At3g29185 (Uncharacterized protein At3g29185), Arabidopsis thaliana

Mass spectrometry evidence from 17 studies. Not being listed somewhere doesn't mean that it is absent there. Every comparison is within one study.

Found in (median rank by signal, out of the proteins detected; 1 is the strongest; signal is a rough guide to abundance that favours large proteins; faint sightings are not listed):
- leaf  #1100 of 2900 (4 studies, 970 to 1300)
- seedling  #1700 of 4500 (6 studies, 1400 to 2500)
- rosette  #1900 of 4600 (2 studies, 1600 to 2200)
- seedling (Arabidopsis thaliana with Actinacidiphila cocklensis)  #1600 of 2400 (1 study)
- shoot  #2900 of 6100 (2 studies, 1500 to 4400)
- leaf epidermis (Arabidopsis thaliana with Fusarium graminearum)  #2300 of 3600 (1 study)
- whole plant  #3000 of 4900 (3 studies, 2300 to 3800)

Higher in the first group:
- 24 h white light vs 0 h (etiolated), in whole seedlings of Arabidopsis thaliana Col-0 grown 3 days in the dark: 3.3x (n=3)
- 48 h white light vs 0 h (etiolated), in whole seedlings of Arabidopsis thaliana Col-0 grown 3 days in the dark: 2.2x (n=3)
- 72 h white light vs 0 h (etiolated), in whole seedlings of Arabidopsis thaliana Col-0 grown 3 days in the dark: 5.2x (n=3)
- 96 h white light vs 0 h (etiolated), in whole seedlings of Arabidopsis thaliana Col-0 grown 3 days in the dark: 4.6x (n=3)

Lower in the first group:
- 150 mM NaCl for 2 days vs untreated, in Col-0, in seedlings of Arabidopsis thaliana Col-0: 1.9x (n=3)
- nitrogen starvation vs control with nitrogen, in Arabidopsis thaliana Col-0 plants: 2.8x (n=4)
- carbon starvation vs control with carbon, in atg5 knockout, in Arabidopsis thaliana plants: 1.7x (n=4)
- nitrogen starvation vs control with nitrogen, in atg5 knockout, in Arabidopsis thaliana plants: 3.7x (n=4)
- nitrogen starvation vs control with nitrogen, in atg7 knockout, in Arabidopsis thaliana plants: 7x (n=4)
- nitrogen starvation vs control with nitrogen, in atg8 nine-gene mutant, in Arabidopsis thaliana plants: 4.1x (n=4)